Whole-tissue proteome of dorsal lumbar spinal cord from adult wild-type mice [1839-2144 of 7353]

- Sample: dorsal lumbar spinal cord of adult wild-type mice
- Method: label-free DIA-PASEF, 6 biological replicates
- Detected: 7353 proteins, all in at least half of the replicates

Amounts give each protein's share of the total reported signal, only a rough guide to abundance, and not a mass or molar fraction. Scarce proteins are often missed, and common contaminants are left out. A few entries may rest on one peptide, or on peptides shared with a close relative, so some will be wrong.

1839. DNA (cytosine-5)-methyltransferase 1 (Dnmt1) [P13864]: 84 ppm
1840. Ciliary neurotrophic factor receptor subunit alpha (Cntfr) [O88507]: 84 ppm
1841. 2-aminoethanethiol dioxygenase (Ado) [Q6PDY2]: 84 ppm
1842. Cytoskeleton-associated protein 5 (Ckap5) [A2AGT5]: 84 ppm
1843. Neurofibromin (Nf1) [Q04690]: 84 ppm
1844. Collagen alpha-2(IV) chain (Col4a2) [P08122]: 84 ppm
1845. Disintegrin and metalloproteinase domain-containing protein 10 (Adam10) [O35598]: 84 ppm
1846. Synapsin-3 (Syn3) [Q8JZP2]: 84 ppm
1847. Delta(3,5)-Delta(2,4)-dienoyl-CoA isomerase, mitochondrial (Ech1) [O35459]: 83 ppm
1848. Prostaglandin reductase 2 (Ptgr2) [Q8VDQ1]: 83 ppm
1849. Costars family protein ABRACL (Abracl) [Q4KML4]: 83 ppm
1850. Complement C1q subcomponent subunit A (C1qa) [P98086]: 83 ppm
1851. BRO1 domain-containing protein BROX (Brox) [Q8K2Q7]: 83 ppm
1852. Mitochondrial Rho GTPase 1 (Rhot1) [Q8BG51]: 83 ppm
1853. Major facilitator superfamily domain-containing protein 6 (Mfsd6) [Q8CBH5]: 83 ppm
1854. Lysophosphatidic acid phosphatase type 6 (Acp6) [Q8BP40]: 83 ppm
1855. Polyadenylate-binding protein-interacting protein 1 (Paip1) [Q8VE62]: 83 ppm
1856. Iron-sulfur cluster assembly 2 homolog, mitochondrial (Isca2) [Q9DCB8]: 83 ppm
1857. Ribosomal protein eL22-like 1 (Rpl22l1) [Q9D7S7]: 83 ppm
1858. Mrps36: 83 ppm
1859. Eukaryotic translation initiation factor 3 subunit L (Eif3l) [Q8QZY1]: 83 ppm
1860. Hydroxysteroid dehydrogenase-like protein 2 (Hsdl2) [Q2TPA8]: 82 ppm
1861. NADH-ubiquinone oxidoreductase chain 1 (Mtnd1) [P03888]: 82 ppm
1862. Glomulin (Glmn) [Q8BZM1]: 82 ppm
1863. Vacuole membrane protein 1 (Vmp1) [Q99KU0]: 82 ppm
1864. Zinc finger C2HC domain-containing protein 1A (Zc2hc1a) [Q8BJH1]: 82 ppm
1865. Large ribosomal subunit protein uL23m (Mrpl23) [O35972]: 82 ppm
1866. Elongation factor Ts, mitochondrial (Tsfm) [Q9CZR8]: 82 ppm
1867. Mitochondrial import inner membrane translocase subunit Tim13 (Timm13) [P62075]: 82 ppm
1868. Stathmin-4 (Stmn4) [P63042]: 82 ppm
1869. Ribosomal L1 domain-containing protein 1 (Rsl1d1) [Q8BVY0]: 82 ppm
1870. Importin subunit alpha-4 (Kpna3) [O35344]: 82 ppm
1871. Protein canopy homolog 2 (Cnpy2) [Q9QXT0]: 82 ppm
1872. Tissue factor (F3) [P20352]: 82 ppm
1873. Phosphatidylserine lipase ABHD16A (Abhd16a) [Q9Z1Q2]: 82 ppm
1874. Sorting nexin-1 (Snx1) [Q9WV80]: 82 ppm
1875. Ubiquitin-conjugating enzyme E2 D1 (Ube2d1) [P61080]: 81 ppm, found in 5 of 6
1876. Glycogen [starch] synthase, muscle (Gys1) [Q9Z1E4]: 81 ppm
1877. Fatty acid CoA ligase Acsl3 (Acsl3) [Q9CZW4]: 81 ppm
1878. Calcium/calmodulin-dependent protein kinase type 1 (Camk1/Camk1d) [Q91YS8]: 81 ppm
1879. Alpha-1-syntrophin (Snta1) [Q61234]: 81 ppm
1880. Prefoldin subunit 3 (Vbp1) [P61759]: 81 ppm
1881. Mitochondrial adenyl nucleotide antiporter SLC25A23 (Slc25a23) [Q6GQS1]: 81 ppm
1882. Formin-like protein 2 (Fmnl2) [A2APV2]: 81 ppm
1883. Endoplasmic reticulum metallopeptidase 1 (Ermp1) [Q3UVK0]: 81 ppm
1884. Adenine phosphoribosyltransferase (Aprt) [P08030]: 81 ppm
1885. 26S proteasome non-ATPase regulatory subunit 8 (Psmd8) [Q9CX56]: 81 ppm
1886. Glucosamine-6-phosphate deaminase 1 (Gnpda1) [O88958]: 81 ppm
1887. Mitochondrial peptide methionine sulfoxide reductase (Msra) [Q9D6Y7]: 81 ppm
1888. Talin-1 (Tln1) [P26039]: 81 ppm
1889. RuvB-like 2 (Ruvbl2) [Q9WTM5]: 81 ppm
1890. Aldehyde dehydrogenase family 3 member A2 (Aldh3a2) [P47740]: 81 ppm
1891. DCC-interacting protein 13-alpha (Appl1) [Q8K3H0]: 81 ppm
1892. Charged multivesicular body protein 2a (Chmp2a) [Q9DB34]: 81 ppm
1893. Alpha-actinin-2 (Actn2) [Q9JI91]: 81 ppm
1894. MAP7 domain-containing protein 2 (Map7d2) [A2AG50]: 80 ppm
1895. Leucine-rich repeat flightless-interacting protein 2 (Lrrfip2) [Q91WK0]: 80 ppm
1896. Ral GTPase-activating protein subunit beta (Ralgapb) [Q8BQZ4]: 80 ppm
1897. Lysosome-associated membrane glycoprotein 2 (Lamp2) [P17047]: 80 ppm
1898. Intersectin-1 (Itsn1) [Q9Z0R4]: 80 ppm
1899. MARCKS-related protein (Marcksl1) [P28667]: 80 ppm
1900. Ubiquitin carboxyl-terminal hydrolase 47 (Usp47) [Q8BY87]: 80 ppm
1901. Epsin-2 (Epn2) [Q8CHU3]: 80 ppm
1902. Protein enabled homolog (Enah) [Q03173]: 80 ppm
1903. Arf-GAP domain and FG repeat-containing protein 1 (Agfg1) [Q8K2K6]: 80 ppm
1904. Proto-oncogene tyrosine-protein kinase Src (Src) [P05480]: 80 ppm
1905. Delta-aminolevulinic acid dehydratase (Alad) [P10518]: 80 ppm
1906. Splicing factor 3B subunit 3 (Sf3b3) [Q921M3]: 80 ppm
1907. Myeloid leukemia factor 2 (Mlf2) [Q99KX1]: 80 ppm
1908. Protein phosphatase 1 regulatory subunit 3F (Ppp1r3f) [Q9JIG4]: 79 ppm
1909. Erlin-1 (Erlin1/Erlin2) [Q91X78]: 79 ppm
1910. Peripheral plasma membrane protein CASK (Cask) [O70589]: 79 ppm
1911. Prolyl endopeptidase (Prep) [Q9QUR6]: 79 ppm
1912. Nicotinamide phosphoribosyltransferase (Nampt) [Q99KQ4]: 79 ppm
1913. Filamin-C (Flnc) [Q8VHX6]: 79 ppm
1914. Epimerase family protein SDR39U1 (Sdr39u1) [Q5M8N4]: 79 ppm
1915. Long-chain fatty acid transport protein 1 (Slc27a1) [Q60714]: 79 ppm
1916. Casein kinase II subunit alpha' (Csnk2a2) [O54833]: 79 ppm
1917. E3 ubiquitin-protein ligase RNF14 (Rnf14) [Q9JI90]: 79 ppm
1918. Protein phosphatase 1H (Ppm1h) [Q3UYC0]: 79 ppm
1919. Transport and Golgi organization 2 homolog (Tango2) [P54797]: 79 ppm
1920. Nitric oxide synthase 1 (Nos1) [Q9Z0J4]: 79 ppm
1921. Diacylglycerol kinase zeta (Dgkz) [Q80UP3]: 79 ppm
1922. Density-regulated protein (Denr) [Q9CQJ6]: 79 ppm
1923. Cell cycle and apoptosis regulator protein 2 (Ccar2) [Q8VDP4]: 79 ppm
1924. Eukaryotic translation initiation factor 3 subunit G (Eif3g) [Q9Z1D1]: 79 ppm
1925. Sodium channel regulatory subunit beta-1 (Scn1b) [P97952]: 78 ppm
1926. Receptor-type tyrosine-protein phosphatase delta (Ptprd/Ptprf) [Q64487]: 78 ppm
1927. Structural maintenance of chromosomes flexible hinge domain-containing protein 1 (Smchd1) [Q6P5D8]: 78 ppm
1928. Quinone oxidoreductase-like protein 1 (Cryzl1) [Q921W4]: 78 ppm
1929. Retinal dehydrogenase 2 (Aldh1a2/Aldh2) [Q62148]: 78 ppm
1930. Amyloid-beta precursor protein (App) [P12023]: 78 ppm
1931. Glycogen synthase kinase-3 alpha (Gsk3a/Gsk3b) [Q2NL51]: 78 ppm
1932. Cytochrome c oxidase subunit 7A2, mitochondrial (Cox7a2) [P48771]: 78 ppm
1933. Serine/arginine repetitive matrix protein 2 (Srrm2) [Q8BTI8]: 78 ppm
1934. Monoglyceride lipase (Mgll) [O35678]: 78 ppm
1935. RING finger protein 214 (Rnf214) [Q8BFU3]: 78 ppm
1936. Ras-related protein Ral-B (Ralb) [Q9JIW9]: 77 ppm
1937. SH3 domain-containing kinase-binding protein 1 (Sh3kbp1) [Q8R550]: 77 ppm
1938. Very-long-chain (3R)-3-hydroxyacyl-CoA dehydratase 2 (Hacd2) [Q9D3B1]: 77 ppm
1939. Eukaryotic translation initiation factor 4B (Eif4b) [Q8BGD9]: 77 ppm
1940. Syndetin (Vps50) [Q8CI71]: 77 ppm
1941. Pumilio homolog 1 (Pum1) [Q80U78]: 77 ppm
1942. Synaptotagmin-12 (Syt12) [Q920N7]: 77 ppm
1943. Inositol-3-phosphate synthase 1 (Isyna1) [Q9JHU9]: 77 ppm
1944. Serine hydrolase RBBP9 (Rbbp9) [O88851]: 77 ppm
1945. ATP-dependent translocase ABCB1 (Abcb1a) [P21447]: 77 ppm
1946. Nuclear pore complex protein Nup98-Nup96 (Nup98) [Q6PFD9]: 77 ppm
1947. Endonuclease G, mitochondrial (Endog) [O08600]: 77 ppm
1948. Heterogeneous nuclear ribonucleoprotein A0 (Hnrnpa0) [Q9CX86]: 77 ppm
1949. Histamine N-methyltransferase (Hnmt) [Q91VF2]: 77 ppm
1950. Abl interactor 2 (Abi2) [P62484]: 77 ppm
1951. Ras-related protein Rab-31 (Rab31) [Q921E2]: 77 ppm
1952. 26S proteasome non-ATPase regulatory subunit 9 (Psmd9) [Q9CR00]: 76 ppm
1953. Transthyretin (Ttr) [P07309]: 76 ppm
1954. SH3 and multiple ankyrin repeat domains protein 1 (Shank1) [D3YZU1]: 76 ppm
1955. Vesicle transport protein SFT2B (Sft2d2) [Q8VD57]: 76 ppm
1956. 2-hydroxyacylsphingosine 1-beta-galactosyltransferase (Ugt8) [Q64676]: 76 ppm
1957. Calpain-1 catalytic subunit (Capn1) [O35350]: 76 ppm
1958. Magnesium-dependent phosphatase 1 (Mdp1) [Q9D967]: 76 ppm
1959. MYG1 exonuclease (Myg1) [Q9JK81]: 76 ppm
1960. Protein transport protein Sec61 subunit beta (Sec61b) [Q9CQS8]: 76 ppm
1961. Rab-like protein 6 (Rabl6) [Q5U3K5]: 76 ppm
1962. Histone H2A type 2-B (H2ac21) [Q64522]: 76 ppm
1963. Serine/threonine-protein kinase PAK 2 (Pak2/Pak3) [Q8CIN4]: 76 ppm
1964. Polypyrimidine tract-binding protein 2 (Ptbp2) [Q91Z31]: 76 ppm
1965. Neural proliferation differentiation and control protein 1 (Npdc1) [Q64322]: 75 ppm
1966. Signal peptide peptidase (Hm13) [Q9D8V0]: 75 ppm
1967. AFG1-like ATPase (Afg1l) [Q3V384]: 75 ppm
1968. Ras-related protein Rab-8B (Rab8b) [P61028]: 75 ppm
1969. Sorting nexin-2 (Snx2) [Q9CWK8]: 75 ppm
1970. Protein kinase C gamma type (Prkcg) [P63318]: 75 ppm
1971. Receptor expression-enhancing protein 2 (Reep2) [Q8VCD6]: 75 ppm
1972. Triple QxxK/R motif-containing protein (Triqk) [B2B9E1]: 75 ppm
1973. Sorting nexin-12 (Snx12/Snx3) [O70493]: 75 ppm
1974. Sorting nexin-5 (Snx5) [Q9D8U8]: 75 ppm
1975. Proline dehydrogenase 1, mitochondrial (Prodh) [Q9WU79]: 75 ppm
1976. Purkinje cell protein 4-like protein 1 (Pcp4l1) [Q6W8Q3]: 75 ppm
1977. SEC14 domain and spectrin repeat-containing protein 1 (Sestd1) [Q80UK0]: 75 ppm
1978. Tubulin-specific chaperone A (Tbca) [P48428]: 75 ppm
1979. Migration and invasion enhancer 1 (Mien1) [Q9CQ86]: 75 ppm
1980. Serine/threonine-protein kinase 24 (Stk24) [Q99KH8]: 75 ppm
1981. Carboxymethylenebutenolidase homolog (Cmbl) [Q8R1G2]: 75 ppm
1982. Tensin-2 (Tns2/Tns3) [Q8CGB6]: 74 ppm
1983. Leucine-rich repeat-containing protein 47 (Lrrc47) [Q505F5]: 74 ppm
1984. Coatomer subunit epsilon (Cope) [O89079]: 74 ppm
1985. Novel acetylcholine receptor chaperone (Tmem35a) [Q9D328]: 74 ppm
1986. Protein phosphatase 1 regulatory subunit 21 (Ppp1r21) [Q3TDD9]: 74 ppm
1987. U1 small nuclear ribonucleoprotein A (Snrpa) [Q62189]: 74 ppm
1988. Ubiquitin-like domain-containing CTD phosphatase 1 (Ublcp1) [Q8BGR9]: 74 ppm
1989. Metabotropic glycine receptor (Gpr158) [Q8C419]: 74 ppm
1990. Gamma-aminobutyric acid receptor subunit alpha-1 (Gabra1/Gabra2/Gabra3) [P62812]: 74 ppm
1991. ATP synthase mitochondrial F1 complex assembly factor 1 (Atpaf1) [Q811I0]: 74 ppm
1992. m7GpppX diphosphatase (Dcps) [Q9DAR7]: 74 ppm
1993. Ankyrin repeat and IBR domain-containing protein 1 (Ankib1) [Q6ZPS6]: 74 ppm
1994. START domain-containing protein 10 (Stard10) [Q9JMD3]: 74 ppm
1995. Transcription elongation factor A protein 1 (Tcea1) [P10711]: 74 ppm
1996. Ubiquitin carboxyl-terminal hydrolase isozyme L5 (Uchl5) [Q9WUP7]: 74 ppm
1997. Phosphatidylinositide phosphatase SAC2 (Inpp5f) [Q8CDA1]: 74 ppm
1998. Prolow-density lipoprotein receptor-related protein 1 (Lrp1) [Q91ZX7]: 74 ppm
1999. ADP-ribosylation factor GTPase-activating protein 2 (Arfgap2) [Q99K28]: 73 ppm
2000. ATP-binding cassette sub-family F member 2 (Abcf2) [Q99LE6]: 73 ppm
2001. ATP synthase F(0) complex subunit 8 (Mtatp8) [P03930]: 73 ppm
2002. Chromobox protein homolog 3 (Cbx3) [P23198]: 73 ppm
2003. NAD(P)H oxidoreductase RTN4IP1, mitochondrial (Rtn4ip1) [Q924D0]: 73 ppm
2004. NADH dehydrogenase [ubiquinone] 1 alpha subcomplex subunit 3 (Ndufa3) [Q9CQ91]: 73 ppm
2005. Annexin A3 (Anxa3) [O35639]: 73 ppm
2006. Inter-alpha-trypsin inhibitor heavy chain H3 (Itih3) [Q61704]: 73 ppm
2007. Clathrin interactor 1 (Clint1) [Q99KN9]: 73 ppm
2008. BolA-like protein 2 (Bola2) [Q8BGS2]: 73 ppm
2009. von Willebrand factor A domain-containing protein 8 (Vwa8) [Q8CC88]: 73 ppm
2010. Complement component receptor 1-like protein (Cr1l) [Q64735]: 73 ppm
2011. Peptidyl-tRNA hydrolase 2, mitochondrial (Ptrh2) [Q8R2Y8]: 73 ppm
2012. Ras-related protein Rab-8A (Rab8a) [P55258]: 73 ppm
2013. Large ribosomal subunit protein eL38 (Rpl38) [Q9JJI8]: 73 ppm
2014. Sorbin and SH3 domain-containing protein 2 (Sorbs2) [Q3UTJ2]: 73 ppm
2015. Dolichyl-diphosphooligosaccharide--protein glycosyltransferase subunit DAD1 (Dad1) [P61804]: 73 ppm
2016. Ras-related protein Rab-27B (Rab27b) [Q99P58]: 73 ppm
2017. Phosphomannomutase 1 (Pmm1) [O35621]: 73 ppm
2018. LRP chaperone MESD (Mesd) [Q9ERE7]: 72 ppm
2019. Eukaryotic translation initiation factor 4 gamma 1 (Eif4g1) [Q6NZJ6]: 72 ppm
2020. 26S proteasome regulatory subunit 6B (Psmc4) [P54775]: 72 ppm
2021. Dehydrogenase/reductase SDR family member 7 (Dhrs7) [Q9CXR1]: 72 ppm
2022. Diacylglycerol kinase beta (Dgkb) [Q6NS52]: 72 ppm
2023. Protein transport protein Sec31A (Sec31a) [Q3UPL0]: 72 ppm
2024. Alpha-1-antitrypsin 1-2 (Serpina1b/Serpina1d/Serpina1e) [P22599]: 72 ppm
2025. Ubiquitin-like FUBI-ribosomal protein eS30 fusion protein (Fau) [P62862]: 72 ppm, found in 5 of 6
2026. Thioredoxin domain-containing protein 17 (Txndc17) [Q9CQM5]: 72 ppm
2027. 2-amino-3-ketobutyrate coenzyme A ligase, mitochondrial (Gcat) [O88986]: 72 ppm
2028. Coatomer subunit alpha (Copa) [Q8CIE6]: 72 ppm
2029. Sorbin and SH3 domain-containing protein 1 (Sorbs1) [Q62417]: 72 ppm
2030. ADP-ribose glycohydrolase MACROD1 (Macrod1) [Q922B1]: 72 ppm
2031. NADH dehydrogenase [ubiquinone] 1 alpha subcomplex assembly factor 3 (Ndufaf3) [Q9JKL4]: 72 ppm
2032. Gamma-aminobutyric acid receptor subunit beta-1 (Gabrb1/Gabrb2/Gabrb3) [P50571]: 72 ppm
2033. Serine/threonine-protein kinase Nek4 (Nek4) [Q9Z1J2]: 72 ppm
2034. Mtnd3: 72 ppm
2035. S-adenosylmethionine synthase isoform type-2 (Mat2a) [Q3THS6]: 72 ppm
2036. Hemoglobin subunit epsilon-Y2 (Hbb-y) [P02104]: 72 ppm, found in 5 of 6
2037. Arpin (Arpin) [Q9D0A3]: 71 ppm
2038. CDC42 small effector protein 2 (Cdc42se2) [Q8BGH7]: 71 ppm
2039. 116 kDa U5 small nuclear ribonucleoprotein component (Eftud2) [O08810]: 71 ppm
2040. SLIT-ROBO Rho GTPase-activating protein 3 (Srgap3) [Q812A2]: 71 ppm
2041. Lipoamide acyltransferase component of branched-chain alpha-keto acid dehydrogenase complex, mitochondrial (Dbt) [P53395]: 71 ppm
2042. Fibronectin (Fn1) [P11276]: 71 ppm
2043. Integral membrane protein 2B (Itm2b) [O89051]: 71 ppm
2044. Proteasomal ubiquitin receptor ADRM1 (Adrm1) [Q9JKV1]: 71 ppm
2045. Cytochrome c oxidase subunit 1 (Mtco1) [P00397]: 71 ppm
2046. 3-mercaptopyruvate sulfurtransferase (Mpst) [Q99J99]: 71 ppm
2047. Acyl-coenzyme A thioesterase MBLAC2 (Mblac2) [Q8BL86]: 71 ppm
2048. Eukaryotic translation initiation factor 5B (Eif5b) [Q05D44]: 71 ppm
2049. Guanine nucleotide-binding protein-like 1 (Gnl1) [P36916]: 71 ppm
2050. Voltage-gated monoatomic cation channel TMEM109 (Tmem109) [Q3UBX0]: 71 ppm
2051. Ras-related protein Rab-39B (Rab39b) [Q8BHC1]: 71 ppm
2052. Isobutyryl-CoA dehydrogenase, mitochondrial (Acad8) [Q9D7B6]: 71 ppm
2053. TBC1 domain family member 24 (Tbc1d24) [Q3UUG6]: 71 ppm
2054. UMP-CMP kinase 2, mitochondrial (Cmpk2) [Q3U5Q7]: 70 ppm
2055. ADP-ribosylation factor 1 (Arf1/Arf3) [P84078]: 70 ppm
2056. Choline dehydrogenase, mitochondrial (Chdh) [Q8BJ64]: 70 ppm
2057. Bifunctional 3'-phosphoadenosine 5'-phosphosulfate synthase 1 (Papss1) [Q60967]: 70 ppm
2058. Protein CutA (Cuta) [Q9CQ89]: 70 ppm
2059. CCR4-NOT transcription complex subunit 1 (Cnot1) [Q6ZQ08]: 70 ppm
2060. Serine/threonine-protein kinase A-Raf (Araf) [P04627]: 70 ppm
2061. BOS complex subunit NOMO1 (Nomo1) [Q6GQT9]: 70 ppm
2062. Platelet-activating factor acetylhydrolase (Pla2g7) [Q60963]: 70 ppm
2063. Serine/threonine-protein kinase OSR1 (Oxsr1) [Q6P9R2]: 70 ppm
2064. Zinc transporter ZIP12 (Slc39a12) [Q5FWH7]: 70 ppm
2065. Signal peptidase complex catalytic subunit SEC11A (Sec11a) [Q9R0P6]: 70 ppm
2066. Bifunctional coenzyme A synthase (Coasy) [Q9DBL7]: 70 ppm
2067. Nucleoside diphosphate kinase 3 (Nme3) [Q9WV85]: 70 ppm
2068. Synaptoporin (Synpr) [Q8BGN8]: 70 ppm
2069. Protein prune homolog 2 (Prune2) [Q52KR3]: 70 ppm
2070. Copine-3 (Cpne3) [Q8BT60]: 70 ppm
2071. Protein lifeguard 2 (Faim2) [Q8K097]: 70 ppm
2072. Glutathione synthetase (Gss) [P51855]: 70 ppm
2073. Mitochondrial import inner membrane translocase subunit Tim23 (Timm23) [Q9WTQ8]: 70 ppm
2074. Glycylpeptide N-tetradecanoyltransferase 1 (Nmt1) [O70310]: 69 ppm
2075. ER membrane protein complex subunit 8 (Emc8) [O70378]: 69 ppm
2076. Fermitin family homolog 2 (Fermt2) [Q8CIB5]: 69 ppm
2077. Regulator of microtubule dynamics protein 3 (Rmdn3) [Q3UJU9]: 69 ppm
2078. CD44 antigen (Cd44) [P15379]: 69 ppm
2079. Syntaxin-binding protein 3 (Stxbp3) [Q60770]: 69 ppm
2080. Cytoglobin (Cygb) [Q9CX80]: 69 ppm
2081. Rho-associated protein kinase 2 (Rock2) [P70336]: 69 ppm
2082. Endoplasmic reticulum-Golgi intermediate compartment protein 1 (Ergic1) [Q9DC16]: 69 ppm
2083. Striatin-3 (Strn3) [Q9ERG2]: 69 ppm
2084. Hyaluronan synthase 1 (Has1) [Q61647]: 69 ppm
2085. Rab proteins geranylgeranyltransferase component A 1 (Chm) [Q9QXG2]: 69 ppm
2086. Ubiquitin carboxyl-terminal hydrolase 8 (Usp8) [Q80U87]: 69 ppm
2087. ADP-ribosylation factor GTPase-activating protein 3 (Arfgap3) [Q9D8S3]: 69 ppm
2088. Myeloid-associated differentiation marker (Myadm) [O35682]: 69 ppm
2089. Sphingolipid delta(4)-desaturase DES1 (Degs1) [O09005]: 69 ppm
2090. Ubiquitin recognition factor in ER-associated degradation protein 1 (Ufd1) [P70362]: 69 ppm
2091. Bcl-2-like protein 13 (Bcl2l13) [P59017]: 69 ppm
2092. Ubiquinol-cytochrome c reductase complex assembly factor 1 (Uqcc1) [Q9CWU6]: 69 ppm
2093. NHP2-like protein 1 (Snu13) [Q9D0T1]: 69 ppm
2094. Golgi-associated plant pathogenesis-related protein 1 (Glipr2) [Q9CYL5]: 68 ppm
2095. Phosphoethanolamine/phosphocholine phosphatase (Phospho1) [Q8R2H9]: 68 ppm
2096. Tudor and KH domain-containing protein (Tdrkh) [Q80VL1]: 68 ppm
2097. Selenocysteine-specific elongation factor (Eefsec) [Q9JHW4]: 68 ppm
2098. Coatomer subunit beta (Copb1) [Q9JIF7]: 68 ppm
2099. ADP-sugar pyrophosphatase (Nudt5) [Q9JKX6]: 68 ppm
2100. Stromal membrane-associated protein 2 (Smap2) [Q7TN29]: 68 ppm
2101. Transmembrane protein 126A (Tmem126a) [Q9D8Y1]: 68 ppm
2102. Palm2: 68 ppm
2103. Atlastin-3 (Atl3) [Q91YH5]: 68 ppm
2104. Disks large homolog 3 (Dlg3) [P70175]: 68 ppm
2105. Protein farnesyltransferase/geranylgeranyltransferase type-1 subunit alpha (Fnta) [Q61239]: 68 ppm
2106. Neuronal pentraxin-1 (Nptx1) [Q62443]: 68 ppm
2107. Small COPII coat GTPase SAR1B (Sar1b) [Q9CQC9]: 68 ppm
2108. Far upstream element-binding protein 2 (Khsrp) [Q3U0V1]: 68 ppm
2109. Emerin (Emd) [O08579]: 68 ppm
2110. Dehydrogenase/reductase SDR family member 4 (Dhrs4) [Q99LB2]: 68 ppm
2111. NAD-dependent protein deacylase sirtuin-5, mitochondrial (Sirt5) [Q8K2C6]: 68 ppm
2112. RuvB-like 1 (Ruvbl1) [P60122]: 68 ppm
2113. Eukaryotic translation initiation factor 3 subunit I (Eif3i) [Q9QZD9]: 68 ppm
2114. Membrane-associated phosphatidylinositol transfer protein 1 (Pitpnm1) [O35954]: 68 ppm
2115. Cell surface glycoprotein MUC18 (Mcam) [Q8R2Y2]: 68 ppm
2116. Phosphomannomutase 2 (Pmm2) [Q9Z2M7]: 68 ppm
2117. Monoacylglycerol lipase ABHD6 (Abhd6) [Q8R2Y0]: 68 ppm
2118. Peroxisomal targeting signal 1 receptor (Pex5) [O09012]: 68 ppm
2119. NADP-dependent malic enzyme, mitochondrial (Me3) [Q8BMF3]: 67 ppm
2120. U4/U6 small nuclear ribonucleoprotein Prp4 (Prpf4) [Q9DAW6]: 67 ppm
2121. Ras-related GTP-binding protein A (Rraga/Rragb) [Q80X95]: 67 ppm
2122. Voltage-gated potassium channel KCNC1 (Kcnc1) [P15388]: 67 ppm
2123. Ubiquitin carboxyl-terminal hydrolase 15 (Usp15) [Q8R5H1]: 67 ppm
2124. Ferritin light chain 1 (Ftl1) [P29391]: 67 ppm
2125. Zinc finger RNA-binding protein (Zfr) [O88532]: 67 ppm
2126. G protein-regulated inducer of neurite outgrowth 1 (Gprin1) [Q3UNH4]: 67 ppm
2127. NAD(P)H dehydrogenase [quinone] 1 (Nqo1) [Q64669]: 67 ppm
2128. Pyruvate dehydrogenase phosphatase regulatory subunit, mitochondrial (Pdpr) [Q7TSQ8]: 67 ppm
2129. Protein-glutamine gamma-glutamyltransferase 2 (Tgm2) [P21981]: 67 ppm
2130. Ubiquitin-conjugating enzyme E2 Z (Ube2z) [Q3UE37]: 67 ppm
2131. FXYD domain-containing ion transport regulator 7 (Fxyd7) [P59648]: 67 ppm
2132. Guanylate cyclase soluble subunit beta-1 (Gucy1b1) [O54865]: 67 ppm
2133. Peptidyl-glycine alpha-amidating monooxygenase (Pam) [P97467]: 67 ppm
2134. Dual specificity calcium/calmodulin-dependent 3',5'-cyclic nucleotide phosphodiesterase 1A (Pde1a) [Q61481]: 67 ppm
2135. Ubiquitin carboxyl-terminal hydrolase 24 (Usp24) [B1AY13]: 67 ppm
2136. Serine/threonine-protein kinase WNK1 (Wnk1) [P83741]: 67 ppm
2137. Short-chain specific acyl-CoA dehydrogenase, mitochondrial (Acads) [Q07417]: 67 ppm
2138. Nucleoprotein TPR (Tpr) [F6ZDS4]: 67 ppm
2139. BLOC-1-related complex subunit 5 (Borcs5) [Q9D920]: 67 ppm
2140. Tripartite motif-containing protein 3 (Trim3) [Q9R1R2]: 67 ppm
2141. Actin-binding LIM protein 1 (Ablim1) [Q8K4G5]: 67 ppm
2142. tRNA (34-2'-O)-methyltransferase regulator WDR6 (Wdr6) [Q99ME2]: 67 ppm
2143. Prefoldin subunit 2 (Pfdn2) [O70591]: 67 ppm
2144. Pyrroline-5-carboxylate reductase 3 (Pycr3) [Q9DCC4]: 67 ppm